PA14_37550 (Putative ring-hydroxylating dioxygenase small subunit) in Pseudomonas aeruginosa

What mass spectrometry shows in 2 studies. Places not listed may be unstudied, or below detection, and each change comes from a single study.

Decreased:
- Pseudomonas aeruginosa UCBPP-PA14 cells in MOPS minimal medium | transition to carbon starvation (immediately after switch) vs 48 h nitrogen starvation | 3.4-fold (n=4)
- Pseudomonas aeruginosa UCBPP-PA14 cells in MOPS minimal medium | 24 h carbon starvation (after nitrogen starvation) vs 48 h nitrogen starvation | 11-fold (n=4)
- Pseudomonas aeruginosa UCBPP-PA14 cells in MOPS minimal medium | nutrient-replete growth vs 48 h nitrogen starvation | 5.5-fold (n=4)
- Pseudomonas aeruginosa PA14 liquid cultures | 10 h vs 1 h of growth | 1.5-fold (n=4)